**WD repeat-containing protein 82 (WDR82) in Homo sapiens (entries 1 to 262 of 786)**

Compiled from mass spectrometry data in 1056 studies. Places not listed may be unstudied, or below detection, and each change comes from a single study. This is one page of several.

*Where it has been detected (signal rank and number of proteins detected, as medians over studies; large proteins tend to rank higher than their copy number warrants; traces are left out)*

Merkel cell carcinoma xenograft tumor (Homo sapiens with Mus musculus)	rank 400 of 11000 (1 study)
iPSC-derived neural stem cells	rank 210 of 1500 (1 study)
iPSC-derived neural stem cells (Homo sapiens with Dengue virus)	rank 240 of 1500 (1 study)
MAST109 cells	rank 640 of 8700 (1 study)
Mast97 cells	rank 690 of 8700 (1 study)
cortical plate	rank 410 of 2600 (1 study)
iPSC-derived astrocytes (Homo sapiens with JC polyomavirus)	rank 720 of 7600 (1 study)
SEM cells	rank 780 of 8100 (1 study)
KCNR cells	rank 860 of 8700 (1 study)
LNCaP AI cells	rank 790 of 6700 (1 study)
293T cells (Homo sapiens with Severe acute respiratory syndrome coronavirus 2)	rank 840 of 7600 (1 study)
D283 Med cells	rank 960 of 9600 (1 study)
tonsil	rank 700 of 5000 (1 study)
fibroblasts (Homo sapiens with Human betaherpesvirus 5)	rank 830 of 6900 (1 study)
HFFF2 cells (Homo sapiens with Human betaherpesvirus 5)	rank 860 of 6800 (1 study)
trophectoderm-like cells	rank 1000 of 8600 (1 study)
ventricular zone	rank 570 of 2600 (1 study)
naive T cells	rank 880 of 5400 (1 study)
293T cells	rank 910 of 5400 (2 studies, 870 to 940)
JeKo-1 cells	rank 940 of 5500 (1 study)
medulloblastoma tumor	rank 1200 of 8300 (1 study)
IMR-90 cells	rank 1100 of 7500 (1 study)
ALL-SIL cells	rank 740 of 3300 (1 study)
lymphoma cell lines	rank 1200 of 9100 (1 study)
lung adenocarcinoma cells	rank 1100 of 7100 (2 studies, 830 to 1400)
vertebra bone marrow	rank 970 of 5400 (1 study)
memory T cells	rank 990 of 5500 (1 study)
iPSC-derived midbrain dopaminergic neurons	rank 1100 of 6800 (2 studies, 970 to 1200)
P12-ICHIKAWA cells	rank 790 of 3300 (1 study)
SNU-C5 cells (Homo sapiens with Escherichia coli)	rank 1300 of 9100 (1 study)
peripheral blood leukocytes	rank 880 of 4100 (1 study)
neural progenitor cells	rank 1200 of 7500 (2 studies)
OCI cells	rank 750 of 2900 (1 study)
neuroblastoma cells	rank 870 of 3800 (1 study)
iPSC-derived cortical neurons	rank 1000 of 5500 (2 studies, 760 to 1300)
mobilized peripheral blood CD34+ cells	rank 1300 of 8300 (1 study)
KARPAS-45 cells	rank 850 of 3400 (1 study)
CD4+ T cells	rank 1300 of 7700 (3 studies, 1300 to 2200)
HEK293T cells (Homo sapiens with Severe acute respiratory syndrome coronavirus 2)	rank 1100 of 5200 (1 study)
blastocyst	rank 1100 of 5800 (1 study)
iPSC-derived dopaminergic neurons	rank 1400 of 8800 (1 study)
CCRF-CEM cells	rank 900 of 3600 (1 study)
skin tumor	rank 1200 of 6500 (1 study)
hESC-derived organoids	rank 1300 of 7200 (1 study)
U1 cells (Homo sapiens with Human immunodeficiency virus 1)	rank 1200 of 6400 (1 study)
pancreatic duct-like organoids	rank 1100 of 5200 (2 studies)
SNU-C5 cells	rank 1400 of 8000 (1 study)
HFFF2 cells	rank 1200 of 6700 (1 study)
SF188 cells	rank 800 of 2800 (1 study)
WaGa cells (Homo sapiens with Merkel cell polyomavirus)	rank 980 of 4200 (1 study)
MOLT-16 cells	rank 890 of 3400 (1 study)
AML blasts	rank 1200 of 5800 (2 studies, 850 to 1500)
HSB-2 cells	rank 890 of 3300 (1 study)
OECM-1 cells	rank 1300 of 6700 (1 study)
HAP1 cells	rank 1300 of 7000 (12 studies, middle half 1200 to 1600)
hematopoietic stem cells	rank 940 of 3500 (1 study)
SK-MEL-147 cells	rank 1400 of 8000 (1 study)
Flp-In 293 cells	rank 1400 of 7700 (1 study)
PEER cells	rank 940 of 3400 (1 study)
PSN1 cells	rank 1500 of 8900 (1 study)
A549 cells (Homo sapiens with Influenza A virus)	rank 1400 of 7100 (4 studies, 1200 to 1800)
stem cell-derived islets	rank 1100 of 4700 (1 study)
leukemic stem/progenitor cells	rank 1400 of 7800 (1 study)
medulloblastoma	rank 1400 of 7700 (2 studies, 1100 to 1800)
GSC456 glioblastoma stem cells	rank 1400 of 7000 (1 study)
HMy2.C1R cells	rank 1500 of 7700 (1 study)
CD8+ CAR-T cells	rank 1300 of 6400 (1 study)
acute myeloid leukemia cells	rank 1100 of 4300 (1 study)
MEL202 R625G-DEG cells	rank 1500 of 7900 (1 study)
embryonic stem cells	rank 1400 of 7100 (6 studies, 1000 to 2200)
SaOS-2 cells	rank 1300 of 5400 (2 studies, 1200 to 1300)
LOUCY cells	rank 1000 of 3600 (1 study)
HEK293 Flp-In cells	rank 1600 of 8400 (1 study)
Jurkat cells	rank 1300 of 5900 (18 studies, middle half 930 to 1900)
Huh7 cells (Homo sapiens with SARS coronavirus)	rank 1400 of 6500 (1 study)
MOLT-4 cells	rank 1300 of 5600 (2 studies, 1000 to 1600)
MO3.13 cells	rank 860 of 2400 (2 studies, 620 to 1100)
SH-SY5Y cells	rank 1500 of 7300 (14 studies, middle half 800 to 1600)
pericytes	rank 1400 of 6500 (1 study)
CD34+ hematopoietic stem/progenitor cells	rank 1500 of 7000 (1 study)
BLM cells	rank 1500 of 7700 (1 study)
iPSC-derived endothelial cells	rank 1400 of 6700 (1 study)
retinal pigment epithelium	rank 1500 of 7100 (1 study)
TIG-3 cells	rank 1400 of 6700 (1 study)
Ishikawa cells	rank 1300 of 5400 (2 studies, 940 to 1700)
IMR-32 cells	rank 1000 of 3200 (1 study)
HPB-ALL cells	rank 1000 of 3200 (1 study)
OV231 cells	rank 1500 of 7200 (1 study)
frontal lobe	rank 970 of 3000 (1 study)
BT40 cells	rank 1200 of 4600 (1 study)
SiHa cells (Homo sapiens with Human papillomavirus type 16)	rank 1100 of 3900 (1 study)
OPM-2 cells	rank 1600 of 8100 (1 study)
tumor	rank 1400 of 6200 (1 study)
MIA PaCa-2 cells	rank 1400 of 6100 (9 studies, middle half 1400 to 1900)
iPSC-derived neuronal cells	rank 1600 of 7600 (1 study)
CD4+ CAR-T cells	rank 1300 of 5100 (1 study)
A431 cells	rank 1600 of 7900 (3 studies, 920 to 2000)
KG-1a cells	rank 1400 of 6000 (1 study)
OV81.2 cells	rank 1600 of 7200 (1 study)
fibroblasts (Homo sapiens with human cytomegalovirus)	rank 1500 of 6600 (1 study)
iPSC-derived neural cells	rank 1700 of 8300 (1 study)
BE(2)-C cells	rank 1400 of 5400 (2 studies, 1300 to 1400)
EOL-1 cells	rank 1400 of 5900 (1 study)
limbal epithelial stem cells	rank 1200 of 4100 (1 study)
Hep3B2.1-7 cells	rank 1500 of 6600 (1 study)
T24 cells	rank 1400 of 5700 (3 studies, 1100 to 2000)
LP-1 cells	rank 1700 of 8100 (1 study)
epidermis	rank 960 of 2600 (1 study)
WM239A cells	rank 1600 of 7200 (1 study)
B cells	rank 1000 of 2900 (3 studies, 700 to 1100)
SCC13 cells	rank 1200 of 4400 (1 study)
cultured cancer cells	rank 1700 of 8300 (1 study)
thoracic aorta	rank 1600 of 6800 (1 study)
RS4;11 cells	rank 1400 of 5800 (1 study)
SK-N-BE(2)-C cells	rank 1300 of 4700 (1 study)
SIG-M5 cells	rank 1400 of 5800 (1 study)
KG-1 cells	rank 1500 of 6000 (1 study)
T-ALL cells	rank 1700 of 7500 (1 study)
astrocytes (Homo sapiens with Human immunodeficiency virus 1 with Severe acute respiratory syndrome coronavirus 2)	rank 1400 of 5600 (1 study)
LUHMES cells	rank 1300 of 4700 (2 studies, 730 to 1900)
THP-1 cells	rank 1400 of 5500 (14 studies, middle half 1300 to 1500)
HK-2 cells	rank 1300 of 4600 (2 studies, 820 to 1800)
SK-N-SH cells	rank 1100 of 3300 (1 study)
cervical squamous cell carcinoma cells	rank 1600 of 6300 (1 study)
OKF6/TERT1 cells	rank 1300 of 4100 (1 study)
peripheral blood leukemia cells	rank 1500 of 5600 (3 studies, 1300 to 1500)
SK-N-BE(2) cells (Homo sapiens with Human alphaherpesvirus 3)	rank 1500 of 5600 (1 study)
neural stem cells	rank 1800 of 8400 (2 studies, 1200 to 2400)
THP-1 cells (Homo sapiens with Semliki Forest virus)	rank 1400 of 4900 (1 study)
pancreatic neuroendocrine neoplasm	rank 1600 of 7000 (1 study)
SUP-T1 cells	rank 1100 of 3100 (1 study)
cerebral organoids	rank 1500 of 5700 (8 studies, middle half 1200 to 1900)
ML-2 cells	rank 1500 of 5800 (1 study)
SK-MEL-239 cells	rank 1400 of 4700 (1 study)
LS180 cells	rank 2100 of 11000 (1 study)
HEK293T cells	rank 1500 of 5600 (40 studies, middle half 1300 to 2100)
OVCAR-3 cells	rank 1900 of 8700 (2 studies, 1300 to 2400)
iPSC-derived cardiac cells	rank 1700 of 6800 (1 study)
OCI-AML3 cells	rank 1300 of 4300 (3 studies, 1300 to 1400)
AMO-1 cells	rank 1500 of 5300 (1 study)
CD4+CCR6+ T cells	rank 1400 of 5000 (1 study)
Huh7 cells (Homo sapiens with MERS coronavirus)	rank 1700 of 6900 (1 study)
HEL92.1.7 cells	rank 1500 of 5800 (1 study)
PL-21 cells	rank 1500 of 5700 (1 study)
cardiac fibroblasts	rank 1300 of 3900 (1 study)
naive B cells	rank 1200 of 3300 (2 studies, 1000 to 1300)
imBMEP-A cells	rank 1200 of 3500 (1 study)
MelJuSo cells	rank 1500 of 5000 (2 studies, 1400 to 1500)
HEK293 cells	rank 1600 of 6100 (43 studies, middle half 1200 to 1800)
U937 cells	rank 1500 of 5400 (6 studies, 1300 to 2200)
OCI-AML2 cells	rank 1500 of 5200 (2 studies, 1400 to 1600)
A375 cells	rank 1600 of 6000 (13 studies, middle half 1400 to 2300)
OVCAR-8 cells	rank 1600 of 6300 (2 studies, 940 to 2300)
cortical organoids	rank 1400 of 4900 (4 studies, 1000 to 2100)
neural stem cell spheroids	rank 1100 of 2600 (1 study)
SW1463 cells	rank 1900 of 8600 (1 study)
stem cell-derived cardiomyocyte aggregates	rank 1300 of 4000 (1 study)
regulatory T cells	rank 1200 of 3100 (1 study)
MKL-1 cells (Homo sapiens with Merkel cell polyomavirus)	rank 1300 of 3900 (1 study)
SKOV3-IP1 cells	rank 1600 of 6300 (1 study)
A549 cells (Homo sapiens with Human adenovirus C serotype 5)	rank 1600 of 5600 (1 study)
SK-N-SH cells (Homo sapiens with West Nile virus)	rank 1200 of 3200 (1 study)
NB4 cells	rank 1500 of 4900 (2 studies, 1300 to 1600)
T-REx-293 cells	rank 1800 of 7100 (2 studies, 1700 to 1800)
PeTa cells	rank 1300 of 3700 (1 study)
A549 cells (Homo sapiens with Influenza B virus)	rank 1500 of 5300 (1 study)
epidermal keratinocytes	rank 1200 of 3400 (2 studies, 760 to 1700)
glioma stem cells	rank 1800 of 7000 (3 studies, 1100 to 1800)
gastric cancer cell lines	rank 1800 of 7500 (1 study)
HSMM-C3 cells	rank 1400 of 4100 (1 study)
bone marrow leukemic blasts	rank 980 of 2200 (1 study)
iPSC-derived retinal pigment epithelium	rank 1800 of 7600 (1 study)
H460 cells	rank 1700 of 6500 (1 study)
MV4-11 cells	rank 1700 of 6300 (6 studies, 1200 to 2700)
N/TERT-1 keratinocytes	rank 1800 of 6900 (1 study)
HL-60 cells	rank 1600 of 5500 (4 studies, 840 to 1800)
Calu-3 cells (Homo sapiens with Severe acute respiratory syndrome coronavirus 2)	rank 1800 of 7400 (4 studies, 1200 to 2100)
Ewing sarcoma cells	rank 1800 of 7300 (1 study)
PC-3 and PC-3M cells	rank 1100 of 2600 (1 study)
GAMG cells	rank 1800 of 7000 (2 studies)
HaCaT cells (Homo sapiens with Human alphaherpesvirus 1)	rank 1600 of 5800 (1 study)
OCI-AML5 cells	rank 1600 of 5900 (1 study)
astrocytes (Homo sapiens with Severe acute respiratory syndrome coronavirus 2)	rank 1600 of 5600 (1 study)
induced pluripotent stem cells	rank 1800 of 7300 (18 studies, middle half 1500 to 2400)
induced hepatocytes	rank 1700 of 5900 (1 study)
NALM-6 cells	rank 2000 of 8100 (1 study)
SK-N-SH cells (Homo sapiens with Japanese encephalitis virus)	rank 1200 of 3200 (1 study)
SD-1 cells	rank 1600 of 5700 (1 study)
coronary artery smooth muscle cells	rank 1400 of 4000 (1 study)
PC-3 cells	rank 1800 of 6400 (9 studies, middle half 1600 to 1900)
peripheral blood AML blasts	rank 1600 of 5500 (1 study)
pancreatic islets	rank 1700 of 5800 (2 studies, 1600 to 1700)
prostate cancer cells	rank 2000 of 8400 (2 studies, 1800 to 2200)
NCI-H1975 cells	rank 1600 of 5500 (2 studies, 1500 to 1700)
HUVEC-CS cells	rank 1700 of 5900 (1 study)
PLB-985 cells	rank 1700 of 5900 (1 study)
pericytes (Homo sapiens with Human immunodeficiency virus 1 with Severe acute respiratory syndrome coronavirus 2)	rank 1800 of 6500 (1 study)
U2OS cells	rank 1600 of 5200 (18 studies, middle half 1300 to 2000)
1321N1 cells	rank 2300 of 11000 (1 study)
ACHN cells	rank 1300 of 3400 (1 study)
MOLM-13 cells	rank 1600 of 4800 (4 studies, 1500 to 2300)
iPSC-derived podocytes	rank 1300 of 3400 (1 study)
NB1 cells	rank 2100 of 8300 (2 studies, 1500 to 2600)
SNU-423 cells	rank 1800 of 6600 (1 study)
Mono-Mac-6 cells	rank 1800 of 6000 (1 study)
A431/CCKBR cells	rank 1300 of 3500 (1 study)
BT-549 cells	rank 1700 of 5900 (4 studies, 1100 to 2200)
RD cells	rank 2000 of 7700 (2 studies, 1700 to 2300)
H441 cells	rank 2000 of 7600 (3 studies, 650 to 3400)
C-28/I2 cells	rank 1400 of 3800 (1 study)
umbilical cord blood	rank 1100 of 2200 (1 study)
A673 cells	rank 1800 of 5900 (2 studies, 1300 to 2200)
kidney tubular epithelial cells	rank 2200 of 9200 (1 study)
NBL-S cells	rank 1400 of 3900 (1 study)
BT-20 cells	rank 1800 of 6000 (2 studies, 1500 to 2000)
Calu-3 cells	rank 2000 of 7400 (2 studies, 1900 to 2100)
SW480 and SW620 cells	rank 1400 of 3700 (1 study)
iPSC-derived macrophages	rank 2000 of 7200 (2 studies, 1200 to 2700)
HPNE cells	rank 1600 of 4900 (1 study)
VCaP cells	rank 1800 of 6300 (2 studies, 1800 to 1900)
UM-UC-3 cells	rank 1500 of 4100 (2 studies, 1200 to 1800)
chronic lymphocytic leukemia cells	rank 1400 of 3800 (3 studies, 1200 to 1800)
CD3+ T cells	rank 1300 of 3100 (1 study)
pericytes (Homo sapiens with Severe acute respiratory syndrome coronavirus 2)	rank 1900 of 6500 (1 study)
mesangial cells	rank 1900 of 6800 (1 study)
AML cells	rank 1800 of 5800 (4 studies, 1300 to 2500)
K562 cells	rank 1900 of 6100 (21 studies, middle half 1600 to 2100)
KM12 cells	rank 1800 of 5500 (2 studies, 1700 to 1800)
ChiPS4 cells	rank 1500 of 3900 (1 study)
iPSC-derived neurons	rank 2000 of 6800 (6 studies, 1000 to 2400)
SET-2 cells	rank 1800 of 5900 (1 study)
pluripotent stem cell-derived neurons	rank 1500 of 4100 (1 study)
A375R cells	rank 1800 of 5600 (1 study)
midbrain organoids	rank 1600 of 4400 (2 studies, 1200 to 1900)
A2780 cells	rank 1900 of 6100 (4 studies, 1400 to 2700)
conventional CD4+ T cells	rank 1300 of 3000 (1 study)
SKM-1 cells	rank 1900 of 6000 (1 study)
renal proximal tubular epithelial cells (Homo sapiens with BK polyomavirus)	rank 2100 of 7500 (1 study)
iPSC-derived microglia	rank 2000 of 6700 (2 studies)
SW620 cells	rank 2000 of 6700 (4 studies, 1200 to 3800)
Huh7 cells	rank 2100 of 7400 (9 studies, middle half 1800 to 2500)
AsPC-1 cells	rank 1500 of 4000 (3 studies, 1500 to 3600)
melanoma	rank 2100 of 7300 (3 studies, 1300 to 3300)
HT-1080 cells	rank 1700 of 5000 (5 studies, 460 to 2500)
MM.1S cells	rank 1900 of 5900 (7 studies, 1600 to 3100)
MM6 cells	rank 1900 of 5900 (1 study)
pancreatic cancer cells	rank 1900 of 6300 (3 studies, 1700 to 3300)
KYSE-270 cells	rank 2200 of 8300 (1 study)
HCCLM3 cells	rank 1900 of 5800 (1 study)
thymus	rank 1400 of 3100 (1 study)
22Rv1 cells	rank 1800 of 5100 (8 studies, middle half 1500 to 2700)
patient-derived tumoroids	rank 2000 of 6600 (1 study)
MCF7 and T47D cells	rank 2100 of 7400 (1 study)
osteoblasts	rank 2100 of 7100 (1 study)
KM12L4a cells	rank 1900 of 5600 (1 study)
pancreatic tumor	rank 2200 of 8200 (2 studies, 2100 to 2400)
embryoid bodies	rank 2100 of 7200 (1 study)
Kasumi-1 cells	rank 1700 of 4500 (3 studies, 1200 to 2200)
esophagus	rank 1900 of 6000 (1 study)
TT cells	rank 2200 of 8100 (1 study)
Caki-2 cells	rank 1400 of 3300 (1 study)
SW1990 cells	rank 2100 of 7000 (1 study)